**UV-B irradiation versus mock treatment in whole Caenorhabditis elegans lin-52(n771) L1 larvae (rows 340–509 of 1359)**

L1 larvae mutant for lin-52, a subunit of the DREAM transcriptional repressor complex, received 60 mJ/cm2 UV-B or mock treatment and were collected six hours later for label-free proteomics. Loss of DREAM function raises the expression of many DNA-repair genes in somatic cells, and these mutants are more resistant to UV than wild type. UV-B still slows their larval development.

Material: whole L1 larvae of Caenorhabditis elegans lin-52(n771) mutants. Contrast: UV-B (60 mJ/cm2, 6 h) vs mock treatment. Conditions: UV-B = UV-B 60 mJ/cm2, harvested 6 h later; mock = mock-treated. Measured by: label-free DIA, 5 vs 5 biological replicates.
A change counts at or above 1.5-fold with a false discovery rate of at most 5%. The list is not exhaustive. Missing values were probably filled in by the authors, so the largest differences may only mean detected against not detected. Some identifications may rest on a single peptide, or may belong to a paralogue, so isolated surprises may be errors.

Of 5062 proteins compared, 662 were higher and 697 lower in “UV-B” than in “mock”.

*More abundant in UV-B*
- CELE_R10E8.6, DUF38 domain-containing protein [Q9U384]; 3.5x, 5/5 agree
- clec-72, C-type LECtin [Q9N3W5]; 3.4x, 5/5 agree
- fbxa-128, F-box A protein [Q9U2D3]; 3.4x, 5/5 agree
- CELE_ZK909.6, Secreted phosphoprotein 24 [Q7YTT9]; 3.4x, 5/5 agree
- ugt-29, UDP-GlucuronosylTransferase [H2L0C9]; 3.4x, 5/5 agree
- fbxa-59, F-box A protein [Q9TZ27]; 3.4x, 5/5 agree
- C25E10.8, TIL domain-containing protein [Q18157]; 3.4x, 5/5 agree
- CELE_T28F4.5, Mammalian cell Death Associated Protein related [Q22850]; 3.4x, 5/5 agree
- CELE_W01A11.7, DUF2382 domain-containing protein [Q23070]; 3.3x, 5/5 agree
- ugt-28, UDP-GlucuronosylTransferase [H2L0C9]; 3.3x, 5/5 agree
- C14C6.2, ShKT domain-containing protein [A0A0K3AXM4]; 3.2x, 5/5 agree
- CELE_W03G1.5, PB1 domain-containing protein [Q9UAY0]; 3.2x, 5/5 agree
- clec-66, C-type LECtin [O45445]; 3.1x, 5/5 agree
- hpo-32, Remorin_C domain-containing protein [P91017]; 3.1x, 5/5 agree
- sod-4, Extracellular superoxide dismutase [Cu-Zn] [P34461]; 3.1x, 5/5 agree
- CELE_F01D5.5, ShKT domain-containing protein [Q9XVA9]; 3.1x, 5/5 agree
- CELE_W02G9.4, CUB domain-containing protein [A0A0M7RE06]; 3.1x, 5/5 agree
- edc-3, Yeast Enhancer of DeCapping homolog [Q21740]; 3.1x, 5/5 agree
- nlp-20, Neuropeptide-Like Protein [Q94233]; 3x, 5/5 agree
- C08E8.4, NADAR domain-containing protein [G5EFJ3]; 3x, 5/5 agree
- CELE_F09C6.1, Inducible FAScin Domain containing [O45327]; 3x, 5/5 agree
- CELE_H05C05.2, SPK domain-containing protein [H2L0A7]; 3x, 5/5 agree
- CELE_R11D1.10, FYVE-type domain-containing protein [Q21938]; 3x, 5/5 agree
- CELE_M01G12.9, Decapping nuclease [O62317]; 3x, 5/5 agree
- dod-24, Downstream Of DAF-16 (Regulated by DAF-16) [Q9XUH3]; 3x, 5/5 agree
- C38C3.10, Secreted RxLR effector peptide protein [A5A8Q8]; 3x, 5/5 agree
- CELE_Y66D12A.10, MITD1 C-terminal phospholipase D-like domain-containing protein [Q95Q05]; 2.9x, 5/5 agree
- pgp-6, P-GlycoProtein related [G1K0X0]; 2.9x, 5/5 agree
- CELE_T01D3.6, IgGFc-binding protein-like [G5EDT4]; 2.9x, 5/5 agree
- C18A11.1, Activator of Hsp90 ATPase homolog 1-like protein [Q18070]; 2.9x, 5/5 agree
- CELE_F53C11.1, CUB_2 domain-containing protein [N1NTJ1]; 2.9x, 5/5 agree
- pals-14, Protein containing ALS2cr12 (ALS2CR12) domain [G5ED04]; 2.9x, 5/5 agree
- C33A12.4, TFIP11 [Q18358]; 2.9x, 4/5 agree
- aly-1, Ref/ALY RNA export adaptor family [Q17561]; 2.9x, 5/5 agree
- aip-1, Arsenite Inducible Protein [Q9XUW8]; 2.8x, 5/5 agree
- cyp-14a5, CYtochrome P450 family [Q27531]; 2.8x, 5/5 agree
- spp-23, SaPosin-like Protein family [Q6AW11]; 2.8x, 5/5 agree
- spg-20, SPG (Spastic paraplegia) [O44735]; 2.8x, 5/5 agree
- B0393.9, Insulin/EGF-Receptor L Domain protein [A7LPF5]; 2.8x, 5/5 agree
- CELE_ZK856.5, Metallophos domain-containing protein [Q23640]; 2.8x, 5/5 agree
- pabp-2, PolyA Binding Protein (Nuclear) [Q93233]; 2.8x, 5/5 agree
- fbxa-14, F-box A protein [Q9GR36]; 2.8x, 5/5 agree
- CELE_K01D12.9, Secreted protein [Q21089]; 2.8x, 4/5 agree
- CELE_R05A10.3, DUF148 domain-containing protein [O45701]; 2.8x, 5/5 agree
- CELE_D1086.2, T20D4.11-like domain-containing protein [B5U8P1]; 2.7x, 5/5 agree
- ttr-20, TransThyretin-Related family domain [Q20089]; 2.7x, 5/5 agree
- CELE_Y111B2A.10, C2H2-type domain-containing protein [Q9BHL3]; 2.7x, 5/5 agree
- CELE_F54C9.3, Ovule protein [Q20753]; 2.7x, 5/5 agree
- CELE_F43G6.8, RING-type domain-containing protein [Q20369]; 2.7x, 5/5 agree
- CELE_W06H8.2, NADH:flavin oxidoreductase/NADH oxidase N-terminal domain-containing protein [Q9N5C0]; 2.7x, 5/5 agree
- CELE_W01F3.2, Uncharacterized protein [O62390]; 2.7x, 5/5 agree
- clec-209, C-type LECtin [G5EBG4]; 2.7x, 5/5 agree
- zip-4, Transcription factor zip-4 [H2L0N3]; 2.7x, 5/5 agree
- CELE_R05H10.1, aralkylamine N-acetyltransferase [O62324]; 2.6x, 5/5 agree
- dod-17, Downstream Of DAF-16 (Regulated by DAF-16) [O45667]; 2.6x, 5/5 agree
- CELE_F48G7.5, ShKT domain-containing protein [O44585]; 2.6x, 5/5 agree
- CELE_Y40B1A.2, Uncharacterized protein [Q9XW28]; 2.6x, 5/5 agree
- ttr-17, TransThyretin-Related family domain [Q9XWL1]; 2.6x, 5/5 agree
- cyp-33c8, CYtochrome P450 family [O02641]; 2.6x, 5/5 agree
- CELE_F25E5.5, F-box domain-containing protein [O76651]; 2.6x, 5/5 agree
- CELE_Y60A3A.8, DUF38 domain-containing protein [Q9U1Z5]; 2.6x, 5/5 agree
- scrm-4, Phospholipid scramblase [O62149]; 2.6x, 5/5 agree
- his-2, Histone H3 [P08898]; 2.6x, 5/5 agree
- CELE_F58B3.6, Interferon-related developmental regulator N-terminal domain-containing protein [Q20965]; 2.6x, 5/5 agree
- skr-3, Skp1-related protein [G5EE67]; 2.6x, 5/5 agree
- CELE_Y17G7B.8, F-box domain-containing protein [Q9XXI8]; 2.6x, 5/5 agree
- CELE_F09F7.6, Ferritin [Q19276]; 2.5x, 5/5 agree
- dnj-22, DNaJ domain (Prokaryotic heat shock protein) [O17002]; 2.5x, 5/5 agree
- CELE_F01D5.1, ShKT domain-containing protein [Q9XVB1]; 2.5x, 5/5 agree
- vhp-1, Tyrosine-protein phosphatase vhp-1 [Q10038]; 2.5x, 5/5 agree
- C07E3.3, SH2 domain-containing protein [K8FDZ1]; 2.5x, 5/5 agree
- CELE_F47G3.4, TIL domain-containing protein [G4S7A1]; 2.5x, 5/5 agree
- CELE_T28H10.3, legumain [G5EBF4]; 2.5x, 5/5 agree
- CELE_Y105C5A.8, DUF19 domain-containing protein [Q2HQL2]; 2.5x, 5/5 agree
- CELE_F52D2.7, Uncharacterized protein [Q9TXM6]; 2.5x, 5/5 agree
- ttr-41, TransThyretin-Related family domain [Q86NH9]; 2.5x, 5/5 agree
- C18B2.4, GRAM domain-containing protein [Q18075]; 2.4x, 5/5 agree
- nxt-1, NTF2-related export protein [Q9U757]; 2.4x, 5/5 agree
- CELE_T04F8.7, SH3 domain-containing protein [Q22166]; 2.4x, 5/5 agree
- CELE_T05C12.15, Venom protein [H2L277]; 2.4x, 5/5 agree
- CELE_K11E4.1, Fungal lipase-type domain-containing protein [Q21428]; 2.4x, 5/5 agree
- CELE_F10A3.17, DUF38 domain-containing protein [A7LPJ5]; 2.4x, 5/5 agree
- CELE_F48A9.1, Uncharacterized protein [O01568]; 2.4x, 5/5 agree
- C29F9.6, histone acetyltransferase [Q9TZB9]; 2.4x, 5/5 agree
- CELE_T28A11.2, T20D4.11-like domain-containing protein [A5HU97]; 2.4x, 5/5 agree

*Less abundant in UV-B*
- rhr-1, RH (Rhesus) antigen Related [Q22947]; 2.8x, 5/5 agree
- CELE_W03D8.8, BAAT/acyl-CoA thioester hydrolase protein [O45003]; 2.7x, 5/5 agree
- ugt-9, UDP-GlucuronosylTransferase [H2KZ88]; 2.7x, 5/5 agree
- let-767, Very-long-chain 3-oxooacyl-coA reductase let-767 [Q09517]; 2.7x, 5/5 agree
- C01F1.3, dTDP-D-glucose 4,6-dehydratase [Q17556]; 2.7x, 5/5 agree
- CELE_M04C3.2, SNF2 N-terminal domain-containing protein [G1K101]; 2.7x, 5/5 agree
- nhr-235, Nuclear Hormone Receptor family [Q9NAJ2]; 2.7x, 5/5 agree
- trap-3, TRanslocon-Associated Protein [Q95XS1]; 2.7x, 5/5 agree
- cpd-1, CarboxyPeptidase D family [P91359]; 2.7x, 5/5 agree
- rnf-145, RING finger protein 145 homolog [Q95Y82]; 2.7x, 5/5 agree
- CELE_K02E10.1, RAB family [Q21137]; 2.7x, 5/5 agree
- ugt-8, UDP-GlucuronosylTransferase [Q9TXZ4]; 2.7x, 5/5 agree
- pid-3, Protein pid-3 [O76616]; 2.7x, 5/5 agree
- rhgf-2, DH domain-containing protein [I1W6S5]; 2.6x, 5/5 agree
- CELE_Y48E1C.2, carnosine N-methyltransferase [O62483]; 2.6x, 5/5 agree
- cyp-25a2, CYtochrome P450 family [Q27476]; 2.6x, 5/5 agree
- CELE_Y71G12B.6, NAD(P)-binding domain-containing protein [Q95XM5]; 2.6x, 5/5 agree
- tag-179, Dol-P-Glc:Glc(2)Man(9)GlcNAc(2)-PP-Dol alpha-1,2-glucosyltransferase [O02332]; 2.6x, 5/5 agree
- CELE_T19A6.1, PQ-loop repeat-containing protein 1 [G5EBW4]; 2.6x, 5/5 agree
- C49C3.10, Protein kinase domain-containing protein [D4PHA0]; 2.6x, 5/5 agree
- C36B7.6, Cleft lip and palate transmembrane protein 1 homolog [Q966P8]; 2.6x, 5/5 agree
- CELE_Y48G10A.2, E3 ubiquitin-protein ligase UBR7 [Q9U284]; 2.6x, 5/5 agree
- dhc-4, Dynein Heavy Chain [Q9XVG4]; 2.6x, 5/5 agree
- fath-1, Fatty acid 2-hydroxylase [Q9XVS0]; 2.6x, 5/5 agree
- C01B10.11, DUF7596 domain-containing protein [Q3Y3Z9]; 2.5x, 5/5 agree
- C01A2.2, Uncharacterized protein [Q9XVT7]; 2.5x, 5/5 agree
- CELE_F13G3.7, SLC (SoLute Carrier) homolog [Q19422]; 2.5x, 5/5 agree
- CELE_F37B12.3, ditrans,polycis-polyprenyl diphosphate synthase [(2E,6E)-farnesyldiphosphate specific] [Q20118]; 2.5x, 5/5 agree
- hyl-1, Ceramide synthase hyl-1 [G5ED45]; 2.5x, 5/5 agree
- prx-1, PeRoXisome assembly factor [A6ZJ67]; 2.5x, 5/5 agree
- ugt-19, UDP-GlucuronosylTransferase [Q9TYY4]; 2.5x, 5/5 agree
- chaf-2, CHromatin Assembly Factor [Q95XL8]; 2.5x, 5/5 agree
- ugt-49, UDP-glucuronosyltransferase [Q17399]; 2.5x, 5/5 agree
- CELE_Y51H7C.5, Fe2OG dioxygenase domain-containing protein [E0DBL0]; 2.5x, 5/5 agree
- ugt-46, Putative UDP-glucuronosyltransferase ugt-46 [Q10941]; 2.5x, 5/5 agree
- ucp-4, UnCoupling Protein (Mitochondrial substrate carrier) [O01883]; 2.5x, 5/5 agree
- CELE_F47B7.2, Sulfhydryl oxidase [H2KZY5]; 2.5x, 5/5 agree
- dct-16, DAF-16/FOXO Controlled, germline Tumor affecting [Q9XX57]; 2.5x, 5/5 agree
- hacd-1, Hydroxy-Acyl-CoA Dehydrogenase [O44608]; 2.5x, 5/5 agree
- aqp-7, AQuaPorin or aquaglyceroporin related [Q21473]; 2.5x, 5/5 agree
- C06H5.6, Major facilitator superfamily (MFS) profile domain-containing protein [G5EDA7]; 2.5x, 5/5 agree
- acs-19, Acetyl-coenzyme A synthetase [Q18496]; 2.5x, 5/5 agree
- CELE_Y41E3.1, Sulfatase domain-containing protein [O62436]; 2.5x, 5/5 agree
- CELE_F35C12.3, Activin_recp domain-containing protein [Q564W1]; 2.5x, 5/5 agree
- CELE_T06D8.9, Store-operated calcium entry-associated regulatory factor [Q22254]; 2.4x, 5/5 agree
- CELE_F13D11.4, NAD-dependent epimerase/dehydratase domain-containing protein [Q19391]; 2.4x, 5/5 agree
- CELE_T10B5.7, Fungal lipase-type domain-containing protein [O76409]; 2.4x, 5/5 agree
- npp-25, Transmembrane protein 33 homolog [Q9XWV0]; 2.4x, 5/5 agree
- col-42, COLlagen [Q8I4C0]; 2.4x, 5/5 agree
- sqv-6, Xylosyltransferase sqv-6 [Q965Q8]; 2.4x, 5/5 agree
- dre-1, F-box protein dre-1 [Q94251]; 2.4x, 5/5 agree
- ztf-6, Zinc finger protein ztf-6 [G5EC77]; 2.4x, 5/5 agree
- msh-6, MSH (MutS Homolog) family [Q9N3T8]; 2.4x, 5/5 agree
- drd-5, Dietary restriction down regulated [Q20840]; 2.4x, 5/5 agree
- CELE_F23D12.3, SCP domain-containing protein [Q19759]; 2.4x, 5/5 agree
- spin-1, SPINster (Drosophila lysosomal permease) homolog [O01927]; 2.4x, 5/5 agree
- CELE_F18F11.1, Peroxisomal membrane protein 4 [P91262]; 2.4x, 4/5 agree
- C16B8.3, Annexin A7 [Q18043]; 2.4x, 5/5 agree
- pmp-3, Peroxisomal Membrane Protein related [F5GUC6]; 2.3x, 5/5 agree
- abhd-3.1, ABHydrolase Domain containing homolog [Q9U1Z6]; 2.3x, 5/5 agree
- angl-1, ANGeL-like deadenylase [A0A0M7RDV8]; 2.3x, 5/5 agree
- C01B4.8, Major facilitator superfamily (MFS) profile domain-containing protein [G5EDB5]; 2.3x, 5/5 agree
- CELE_Y47D3A.29, DNA polymerase [C7IVS4]; 2.3x, 5/5 agree
- faah-4, Monoglyceride lipase faah-4 [Q9U217]; 2.3x, 5/5 agree
- cox-10, Protoheme IX farnesyltransferase, mitochondrial [K8ES01]; 2.3x, 5/5 agree
- CELE_M01E5.3, RNase NYN domain-containing protein [A5JYZ1]; 2.3x, 5/5 agree
- cytb-5.1, YTochrome B [Q93315]; 2.3x, 5/5 agree
- ptr-21, PaTched Related family [Q9N2Z6]; 2.3x, 5/5 agree
- sec-61, Yeast SEC homolog [G3MU88]; 2.3x, 5/5 agree
- aagr-4, Acid Alpha Glucosidase Relate [O17352]; 2.3x, 5/5 agree
- CELE_Y102A11A.6, Endoplasmic reticulum-Golgi intermediate compartment protein 1 [Q95XJ9]; 2.3x, 5/5 agree
- CELE_F20G2.3, CRAL-TRIO domain-containing protein [Q93546]; 2.3x, 5/5 agree
- acl-5, ACyLtransferase-like [Q1ZXU8]; 2.3x, 5/5 agree
- C29H12.2, Sugar phosphate transporter domain-containing protein [Q18315]; 2.3x, 5/5 agree
- CELE_K11E4.2, SH2 domain-containing protein [Q21429]; 2.3x, 5/5 agree
- dnj-28, DNaJ domain (Prokaryotic heat shock protein) [Q9N3E0]; 2.3x, 5/5 agree
- CELE_W08F4.3, Sigma non-opioid intracellular receptor 1 [O02109]; 2.3x, 5/5 agree
- ugt-22, UDP-glucuronosyltransferase [Q9U3Q6]; 2.3x, 5/5 agree
- nab-1, Neurabin-1 [H2KYW1]; 2.3x, 5/5 agree
- ugt-23, UDP-glucuronosyltransferase [Q93242]; 2.2x, 5/5 agree
- CELE_R166.2, Cleft lip and palate transmembrane protein 1 homolog [Q22003]; 2.2x, 5/5 agree
- CELE_T12B3.3, GP-PDE domain-containing protein [Q9UAW8]; 2.2x, 5/5 agree
- faah-3, Fatty Acid Amide Hydrolase homolog [O45089]; 2.2x, 5/5 agree
- CELE_F18A11.2, CRAL-TRIO domain-containing protein [O01324]; 2.2x, 5/5 agree
- nhr-129, Nuclear Hormone Receptor family [A5JYV4]; 2.2x, 5/5 agree